== CHLRE_04g215850v5 – Importin subunit alpha in Chlamydomonas reinhardtii ==

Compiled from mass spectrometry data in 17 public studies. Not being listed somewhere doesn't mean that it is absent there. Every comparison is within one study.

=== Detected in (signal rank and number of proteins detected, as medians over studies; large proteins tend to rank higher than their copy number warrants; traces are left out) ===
  cultured cells: #720 of 2700 (15 studies, middle half 500 to 820)

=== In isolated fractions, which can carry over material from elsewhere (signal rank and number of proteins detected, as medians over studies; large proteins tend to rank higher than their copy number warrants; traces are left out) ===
  cultured cells, membranes: #300 of 1800 (1 study)
  cultured cells, thylakoids: #460 of 2200 (1 study)